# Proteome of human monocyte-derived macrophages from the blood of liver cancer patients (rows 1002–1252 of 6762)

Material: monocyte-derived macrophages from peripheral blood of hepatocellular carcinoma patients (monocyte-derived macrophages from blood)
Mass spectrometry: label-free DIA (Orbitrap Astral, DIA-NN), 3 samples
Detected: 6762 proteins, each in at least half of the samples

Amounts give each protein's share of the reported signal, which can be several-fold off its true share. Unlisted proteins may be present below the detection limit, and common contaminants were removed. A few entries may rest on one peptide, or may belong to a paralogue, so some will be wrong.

| gene | name | share (%) | detected in |
| --- | --- | --- | --- |
| CLPP | ATP-dependent Clp protease proteolytic subunit, mitochondrial | 0.017 | 3/3 |
| DDB2 | DNA damage-binding protein 2 | 0.017 | 3/3 |
| NDUFS6 | NADH dehydrogenase [ubiquinone] iron-sulfur protein 6, mitochondrial | 0.017 | 3/3 |
| ERO1A | ERO1-like protein alpha | 0.017 | 3/3 |
| PEBP1 | Phosphatidylethanolamine-binding protein 1 | 0.017 | 3/3 |
| EIF3E | Eukaryotic translation initiation factor 3 subunit E | 0.017 | 3/3 |
| CAMK2D | Calcium/calmodulin-dependent protein kinase type II subunit delta | 0.017 | 3/3 |
| NFYB | Nuclear transcription factor Y subunit beta | 0.017 | 2/3 |
| SNRNP70 | U1 small nuclear ribonucleoprotein 70 kDa | 0.017 | 3/3 |
| FAM136A | Protein FAM136A | 0.017 | 3/3 |
| TPR | Nucleoprotein TPR | 0.017 | 3/3 |
| ACLY | ATP-citrate synthase | 0.017 | 3/3 |
| BAK1 | Bcl-2 homologous antagonist/killer | 0.017 | 3/3 |
| SULT1A1 | Sulfotransferase 1A1 | 0.017 | 3/3 |
| HINT2 | Adenosine 5'-monophosphoramidase HINT2 | 0.017 | 3/3 |
| PPP1CB | Serine/threonine-protein phosphatase PP1-beta catalytic subunit | 0.017 | 3/3 |
| PCK2 | Phosphoenolpyruvate carboxykinase [GTP], mitochondrial | 0.017 | 3/3 |
| ASAH1 | Acid ceramidase | 0.017 | 3/3 |
| PSMA7 | Proteasome subunit alpha type-7 | 0.017 | 3/3 |
| NCLN | BOS complex subunit NCLN | 0.017 | 3/3 |
| P2RX4 | P2X purinoceptor 4 | 0.017 | 3/3 |
| LTA4H | Leukotriene A-4 hydrolase | 0.017 | 3/3 |
| PABPN1 | Polyadenylate-binding protein 2 | 0.017 | 3/3 |
| NUMA1 | Nuclear mitotic apparatus protein 1 | 0.017 | 3/3 |
| GNL3 | Guanine nucleotide-binding protein-like 3 | 0.017 | 3/3 |
| SYNE1 | Nesprin-1 | 0.017 | 3/3 |
| RPL9 | Large ribosomal subunit protein uL6 | 0.017 | 3/3 |
| MICAL1 | [F-actin]-monooxygenase MICAL1 | 0.016 | 3/3 |
| DARS1 | Aspartate--tRNA ligase, cytoplasmic | 0.016 | 3/3 |
| CHP1 | Calcineurin B homologous protein 1 | 0.016 | 3/3 |
| NEDD8 | Ubiquitin-like protein NEDD8 | 0.016 | 3/3 |
| LAPTM5 | Lysosomal-associated transmembrane protein 5 | 0.016 | 3/3 |
| GLYR1 | Cytokine-like nuclear factor N-PAC | 0.016 | 3/3 |
| FCGRT | IgG receptor FcRn large subunit p51 | 0.016 | 3/3 |
| MAT2A | S-adenosylmethionine synthase isoform type-2 | 0.016 | 3/3 |
| FKBP1A | Peptidyl-prolyl cis-trans isomerase FKBP1A | 0.016 | 3/3 |
| NIT2 | Omega-amidase NIT2 | 0.016 | 3/3 |
| MYH10 | Myosin-10 | 0.016 | 3/3 |
| COL6A1 | Collagen alpha-1(VI) chain | 0.016 | 3/3 |
| PZP | Pregnancy zone protein | 0.016 | 3/3 |
| GNAI3 | Guanine nucleotide-binding protein G(i) subunit alpha-3 | 0.016 | 3/3 |
| ITIH2 | Inter-alpha-trypsin inhibitor heavy chain H2 | 0.016 | 3/3 |
| PSMB7 | Proteasome subunit beta type-7 | 0.016 | 3/3 |
| ITIH3 | Inter-alpha-trypsin inhibitor heavy chain H3 | 0.016 | 3/3 |
| THRAP3 | Thyroid hormone receptor-associated protein 3 | 0.016 | 3/3 |
| GPNMB | Transmembrane glycoprotein NMB | 0.016 | 3/3 |
| PSMD2 | 26S proteasome non-ATPase regulatory subunit 2 | 0.016 | 3/3 |
| PTPRC | Receptor-type tyrosine-protein phosphatase C | 0.016 | 3/3 |
| PSMD7 | 26S proteasome non-ATPase regulatory subunit 7 | 0.016 | 3/3 |
| XRN2 | 5'-3' exoribonuclease 2 | 0.016 | 3/3 |
| NPC1 | NPC intracellular cholesterol transporter 1 | 0.016 | 3/3 |
| A1BG | Alpha-1B-glycoprotein | 0.016 | 3/3 |
| TMEM184C | Transmembrane protein 184C | 0.016 | 3/3 |
| HSPA13 | Heat shock 70 kDa protein 13 | 0.016 | 3/3 |
| NDUFS3 | NADH dehydrogenase [ubiquinone] iron-sulfur protein 3, mitochondrial | 0.016 | 3/3 |
| NDUFB4 | NADH dehydrogenase [ubiquinone] 1 beta subcomplex subunit 4 | 0.016 | 3/3 |
| HMGCL | Hydroxymethylglutaryl-CoA lyase, mitochondrial | 0.016 | 3/3 |
| UBASH3A | Ubiquitin-associated and SH3 domain-containing protein A | 0.016 | 3/3 |
| TBCA | Tubulin-specific chaperone A | 0.016 | 3/3 |
| ACOT1 | Acyl-coenzyme A thioesterase 1 | 0.016 | 3/3 |
| PSMC2 | 26S proteasome regulatory subunit 7 | 0.016 | 3/3 |
| DDX39B | DExD-box helicase 39B | 0.016 | 3/3 |
| RAB8A | Ras-related protein Rab-8A | 0.016 | 3/3 |
| SF1 | Splicing factor 1 | 0.016 | 3/3 |
| NDUFA7 | NADH dehydrogenase [ubiquinone] 1 alpha subcomplex subunit 7 | 0.016 | 3/3 |
| ABCB1 | ATP-dependent translocase ABCB1 | 0.016 | 3/3 |
| RUVBL1 | RuvB-like 1 | 0.016 | 3/3 |
| ERAP1 | Endoplasmic reticulum aminopeptidase 1 | 0.016 | 3/3 |
| PEA15 | Astrocytic phosphoprotein PEA-15 | 0.016 | 3/3 |
| HNRNPUL1 | Heterogeneous nuclear ribonucleoprotein U like 1 | 0.016 | 3/3 |
| SAFB | Scaffold attachment factor B1 | 0.016 | 3/3 |
| GLG1 | Golgi apparatus protein 1 | 0.016 | 3/3 |
| TMED7 | Transmembrane emp24 domain-containing protein 7 | 0.016 | 3/3 |
| STMN1 | Stathmin | 0.015 | 3/3 |
| SAFB2 | Scaffold attachment factor B2 | 0.015 | 3/3 |
| CYBB | NADPH oxidase 2 | 0.015 | 3/3 |
| THUMPD1 | THUMP domain-containing protein 1 | 0.015 | 3/3 |
| GFM1 | Elongation factor G, mitochondrial | 0.015 | 3/3 |
| MYH4 | Myosin-4 | 0.015 | 3/3 |
| RPL10 | Large ribosomal subunit protein uL16 | 0.015 | 3/3 |
| SF3B1 | Splicing factor 3B subunit 1 | 0.015 | 3/3 |
| INTS9 | Integrator complex subunit 9 | 0.015 | 3/3 |
| PPIH | Peptidyl-prolyl cis-trans isomerase H | 0.015 | 3/3 |
| PDCD6IP | Programmed cell death 6-interacting protein | 0.015 | 3/3 |
| EFTUD2 | 116 kDa U5 small nuclear ribonucleoprotein component | 0.015 | 3/3 |
| UBE2I | SUMO-conjugating enzyme UBC9 | 0.015 | 3/3 |
| HSPA1A | Heat shock 70 kDa protein 1A | 0.015 | 3/3 |
| AP2B1 | AP-2 complex subunit beta | 0.015 | 3/3 |
| TMT1B | Thiol S-methyltransferase TMT1B | 0.015 | 3/3 |
| TOPAZ1 | Protein TOPAZ1 | 0.015 | 3/3 |
| C3 | Complement C3 | 0.015 | 3/3 |
| PCYOX1L | Prenylcysteine oxidase 1-like | 0.015 | 3/3 |
| NDUFS5 | NADH dehydrogenase [ubiquinone] iron-sulfur protein 5 | 0.015 | 3/3 |
| SMARCA5 | SWI/SNF-related matrix-associated actin-dependent regulator of chromatin subfamily A member 5 | 0.015 | 3/3 |
| ACSL1 | Long-chain-fatty-acid--CoA ligase 1 | 0.015 | 3/3 |
| PABPC4 | Polyadenylate-binding protein | 0.015 | 3/3 |
| RPL18A | Large ribosomal subunit protein eL20 | 0.015 | 3/3 |
| MMP15 | Matrix metalloproteinase-15 | 0.015 | 3/3 |
| BASP1 | Brain acid soluble protein 1 | 0.015 | 3/3 |
| GCN1 | Stalled ribosome sensor GCN1 | 0.015 | 3/3 |
| UQCRQ | Cytochrome b-c1 complex subunit 8 | 0.015 | 3/3 |
| AARS2 | Alanine--tRNA ligase, mitochondrial | 0.015 | 3/3 |
| DDX46 | Probable ATP-dependent RNA helicase DDX46 | 0.015 | 3/3 |
| PRPF40A | Pre-mRNA processing factor 40 homolog A | 0.015 | 3/3 |
| TMLHE | Trimethyllysine dioxygenase, mitochondrial | 0.015 | 3/3 |
| RCC1 | Regulator of chromosome condensation | 0.015 | 3/3 |
| MGAM2 | Probable maltase-glucoamylase 2 | 0.015 | 3/3 |
| NAT10 | RNA cytidine acetyltransferase | 0.015 | 3/3 |
| RANBP2 | E3 SUMO-protein ligase RanBP2 | 0.015 | 3/3 |
| SNRPD1 | Small nuclear ribonucleoprotein Sm D1 | 0.015 | 3/3 |
| CELF1 | CUG triplet repeat, RNA binding protein 1, isoform CRA_c | 0.015 | 3/3 |
| CD276 | CD276 antigen | 0.015 | 3/3 |
| HMGB2 | High mobility group protein B2 | 0.015 | 3/3 |
| DDX1 | ATP-dependent RNA helicase DDX1 | 0.015 | 3/3 |
| PNN | Pinin | 0.015 | 3/3 |
| ACOT9 | Acyl-coenzyme A thioesterase 9, mitochondrial | 0.015 | 3/3 |
| TBL2 | Transducin beta-like protein 2 | 0.015 | 3/3 |
| NIBAN2 | Protein Niban 2 | 0.015 | 3/3 |
| ZMYND8 | MYND-type zinc finger-containing chromatin reader ZMYND8 | 0.015 | 3/3 |
| CHCHD10 | Coiled-coil-helix-coiled-coil-helix domain-containing protein 10, mitochondrial | 0.015 | 2/3 |
| TAP2 | ABC-type antigen peptide transporter | 0.015 | 3/3 |
| LACTB | Serine beta-lactamase-like protein LACTB, mitochondrial | 0.015 | 3/3 |
| SLC14A2 | Urea transporter 2 | 0.015 | 3/3 |
| NFU1 | NFU1 iron-sulfur cluster scaffold homolog, mitochondrial | 0.015 | 3/3 |
| TIMM44 | Mitochondrial import inner membrane translocase subunit TIM44 | 0.015 | 3/3 |
| RBM25 | RNA-binding protein 25 | 0.015 | 3/3 |
| ELOC | Elongin-C | 0.015 | 3/3 |
| NCF2 | Neutrophil cytosol factor 2 | 0.015 | 3/3 |
| RAB3D | Ras-related protein Rab-3D | 0.015 | 3/3 |
| SEC24C | Protein transport protein Sec24C | 0.015 | 3/3 |
| AGPS | Alkylglycerone-phosphate synthase | 0.015 | 3/3 |
| LEMD3 | Inner nuclear membrane protein Man1 | 0.015 | 3/3 |
| MRPL45 | Large ribosomal subunit protein mL45 | 0.015 | 3/3 |
| TFRC | Transferrin receptor protein 1 | 0.015 | 3/3 |
| ANP32E | Acidic leucine-rich nuclear phosphoprotein 32 family member E | 0.015 | 3/3 |
| NAMPT | Nicotinamide phosphoribosyltransferase | 0.015 | 3/3 |
| EPB41L2 | Band 4.1-like protein 2 | 0.014 | 3/3 |
| PACSIN2 | Protein kinase C and casein kinase substrate in neurons protein 2 | 0.014 | 3/3 |
| CUTA | Protein CutA | 0.014 | 3/3 |
| RPL39 | Large ribosomal subunit protein eL39 | 0.014 | 3/3 |
| RBM39 | RNA-binding protein 39 | 0.014 | 3/3 |
| RPL14 | Large ribosomal subunit protein eL14 | 0.014 | 3/3 |
| SMAP2 | Stromal membrane-associated protein 2 | 0.014 | 3/3 |
| PA2G4 | Proliferation-associated protein 2G4 | 0.014 | 3/3 |
| RPS23 | Small ribosomal subunit protein uS12 | 0.014 | 3/3 |
| MYBBP1A | Myb-binding protein 1A | 0.014 | 3/3 |
| GTF2I | General transcription factor II-I | 0.014 | 3/3 |
| GARS1 | Glycine--tRNA ligase | 0.014 | 3/3 |
| ATP6V1H | V-type proton ATPase subunit H | 0.014 | 3/3 |
| YBX3 | Y-box-binding protein 3 | 0.014 | 3/3 |
| PRPH | Peripherin | 0.014 | 3/3 |
| CNDP2 | Cytosolic non-specific dipeptidase | 0.014 | 3/3 |
| VCL | Vinculin | 0.014 | 3/3 |
| SF3A1 | Splicing factor 3A subunit 1 | 0.014 | 3/3 |
| IL1RN | Interleukin-1 receptor antagonist protein | 0.014 | 3/3 |
| PSIP1 | PC4 and SFRS1-interacting protein | 0.014 | 3/3 |
| APLP2 | Amyloid beta precursor like protein 2 | 0.014 | 3/3 |
| GALNT2 | Polypeptide N-acetylgalactosaminyltransferase 2 | 0.014 | 3/3 |
| LSM7 | U6 snRNA-associated Sm-like protein LSm7 | 0.014 | 3/3 |
| CIRBP | Cold-inducible RNA-binding protein | 0.014 | 3/3 |
| ATL3 | Atlastin GTPase 3 | 0.014 | 3/3 |
| DPY30 | Protein dpy-30 homolog | 0.014 | 3/3 |
| CYRIB | CYFIP-related Rac1 interactor B | 0.014 | 3/3 |
| SMC1A | Structural maintenance of chromosomes protein 1A | 0.014 | 3/3 |
| MSR1 | Macrophage scavenger receptor types I and II | 0.014 | 3/3 |
| UFM1 | Ubiquitin-fold modifier 1 | 0.014 | 3/3 |
| SNRPA1 | U2 small nuclear ribonucleoprotein A' | 0.014 | 3/3 |
| PRXL2B | Prostamide/prostaglandin F synthase | 0.014 | 3/3 |
| SELENOF | Selenoprotein F | 0.014 | 3/3 |
| CD109 | CD109 antigen | 0.014 | 3/3 |
| ARPC4-TTLL3 | ARPC4-TTLL3 readthrough | 0.014 | 3/3 |
| MTX2 | Metaxin-2 | 0.014 | 3/3 |
| MYCBP | c-Myc-binding protein | 0.014 | 3/3 |
| MTHFSD | Methenyltetrahydrofolate synthetase domain containing | 0.014 | 3/3 |
| MIX23 | Protein MIX23 | 0.014 | 3/3 |
| NDUFC2 | NADH dehydrogenase [ubiquinone] 1 subunit C2 | 0.014 | 3/3 |
| PDP1 | [Pyruvate dehydrogenase [acetyl-transferring]]-phosphatase 1, mitochondrial | 0.014 | 3/3 |
| INHBB | Inhibin beta B chain | 0.014 | 3/3 |
| TOP2B | DNA topoisomerase 2 | 0.014 | 3/3 |
| MTCH1 | Mitochondrial carrier homolog 1 | 0.014 | 3/3 |
| GTPBP4 | GTP-binding protein 4 | 0.014 | 3/3 |
| MRPL39 | Large ribosomal subunit protein mL39 | 0.014 | 3/3 |
| LSP1 | Lymphocyte-specific protein 1 | 0.014 | 3/3 |
| FAHD1 | Oxaloacetate tautomerase FAHD1, mitochondrial | 0.014 | 3/3 |
| RPS26 | Small ribosomal subunit protein eS26 | 0.014 | 3/3 |
| PECAM1 | Platelet endothelial cell adhesion molecule | 0.014 | 3/3 |
| GPD2 | Glycerol-3-phosphate dehydrogenase, mitochondrial | 0.014 | 3/3 |
| PGAM5 | Serine/threonine-protein phosphatase PGAM5, mitochondrial | 0.014 | 3/3 |
| SRSF6 | Serine/arginine-rich splicing factor 6 | 0.014 | 3/3 |
| AKAP8 | A-kinase anchor protein 8 | 0.014 | 3/3 |
| YBX1 | Y-box-binding protein 1 | 0.014 | 3/3 |
| TMEM165 | Putative divalent cation/proton antiporter TMEM165 | 0.014 | 3/3 |
| OPA1 | Dynamin-like GTPase OPA1, mitochondrial | 0.014 | 3/3 |
| ACSL4 | Long-chain-fatty-acid--CoA ligase 4 | 0.014 | 3/3 |
| TLR2 | Toll-like receptor 2 | 0.014 | 3/3 |
| OXCT1 | Succinyl-CoA:3-ketoacid coenzyme A transferase 1, mitochondrial | 0.014 | 3/3 |
| POLR2C | DNA-directed RNA polymerase II subunit RPB3 | 0.014 | 3/3 |
| ATIC | Bifunctional purine biosynthesis protein ATIC | 0.014 | 3/3 |
| PSMA6 | Proteasome subunit alpha type-6 | 0.014 | 3/3 |
| G3BP2 | Ras GTPase-activating protein-binding protein 2 | 0.014 | 3/3 |
| RSU1 | Ras suppressor protein 1 | 0.014 | 3/3 |
| NEU1 | Sialidase-1 | 0.014 | 3/3 |
| ATAD1 | Outer mitochondrial transmembrane helix translocase | 0.014 | 3/3 |
| SLC25A18 | Mitochondrial glutamate carrier 2 | 0.014 | 3/3 |
| STAT1 | Signal transducer and activator of transcription 1-alpha/beta | 0.014 | 3/3 |
| RANBP1 | Ran-specific GTPase-activating protein | 0.014 | 3/3 |
| TM9SF2 | Transmembrane 9 superfamily member 2 | 0.014 | 3/3 |
| TMEM258 | Dolichyl-diphosphooligosaccharide--protein glycosyltransferase subunit TMEM258 | 0.014 | 3/3 |
| PREB | Guanine nucleotide-exchange factor SEC12 | 0.014 | 3/3 |
| XPO1 | Exportin-1 | 0.014 | 3/3 |
| NDUFA2 | NADH dehydrogenase [ubiquinone] 1 alpha subcomplex subunit 2 | 0.014 | 3/3 |
| MYH14 | Myosin-14 | 0.014 | 3/3 |
| NDUFA12 | NADH dehydrogenase [ubiquinone] 1 alpha subcomplex subunit 12 | 0.014 | 3/3 |
| TAP1 | Antigen peptide transporter 1 | 0.013 | 3/3 |
| ACAA1 | 3-ketoacyl-CoA thiolase, peroxisomal | 0.013 | 3/3 |
| HCLS1 | Hematopoietic lineage cell-specific protein | 0.013 | 3/3 |
| SLTM | SAFB-like transcription modulator | 0.013 | 3/3 |
| FTSJ3 | pre-rRNA 2'-O-ribose RNA methyltransferase FTSJ3 | 0.013 | 3/3 |
| BDH1 | D-beta-hydroxybutyrate dehydrogenase, mitochondrial | 0.013 | 3/3 |
| MCM5 | DNA replication licensing factor MCM5 | 0.013 | 3/3 |
| ST13P4 | Putative protein FAM10A4 | 0.013 | 3/3 |
| FDPS | Farnesyl pyrophosphate synthase | 0.013 | 3/3 |
| GRN | Granulin precursor | 0.013 | 3/3 |
| GLB1L | Beta-galactosidase-1-like protein | 0.013 | 3/3 |
| APOBR | Apolipoprotein B receptor | 0.013 | 3/3 |
| NUDT5 | ADP-sugar pyrophosphatase | 0.013 | 3/3 |
| DDB1 | DNA damage-binding protein 1 | 0.013 | 3/3 |
| COPA | Coatomer subunit alpha | 0.013 | 3/3 |
| WARS1 | Tryptophan--tRNA ligase, cytoplasmic | 0.013 | 3/3 |
| TWF2 | Twinfilin-2 | 0.013 | 3/3 |
| MRTO4 | mRNA turnover protein 4 homolog | 0.013 | 3/3 |
| TIMM50 | Mitochondrial import inner membrane translocase subunit TIM50 | 0.013 | 3/3 |
| CORO1B | Coronin-1B | 0.013 | 3/3 |
| VPS45 | Vacuolar protein sorting-associated protein 45 | 0.013 | 3/3 |
| LEMD2 | LEM domain-containing protein 2 | 0.013 | 3/3 |
| ATP6V1F | V-type proton ATPase subunit F | 0.013 | 3/3 |
| PODNL1 | Podocan like 1 | 0.013 | 3/3 |
| PYGB | Glycogen phosphorylase, brain form | 0.013 | 3/3 |
| DES | Desmin | 0.013 | 3/3 |
| STIM1 | Stromal interaction molecule 1 | 0.013 | 3/3 |
| RPL8 | Large ribosomal subunit protein uL2 | 0.013 | 3/3 |
| COPE | Coatomer subunit epsilon | 0.013 | 3/3 |
| CD63 | CD63 antigen | 0.013 | 3/3 |
| PABPC1 | Polyadenylate-binding protein | 0.013 | 3/3 |
| PPIL1 | Peptidyl-prolyl cis-trans isomerase-like 1 | 0.013 | 3/3 |
| ABHD10 | Palmitoyl-protein thioesterase ABHD10, mitochondrial | 0.013 | 3/3 |
| EIF5A | Eukaryotic translation initiation factor 5A-1 | 0.013 | 3/3 |
| BPNT2 | Golgi-resident adenosine 3',5'-bisphosphate 3'-phosphatase | 0.013 | 3/3 |
| CCDC6 | Coiled-coil domain-containing protein 6 | 0.013 | 3/3 |
| COX7A2 | Cytochrome c oxidase subunit 7A2, mitochondrial | 0.013 | 3/3 |
| EBNA1BP2 | Probable rRNA-processing protein EBP2 | 0.013 | 3/3 |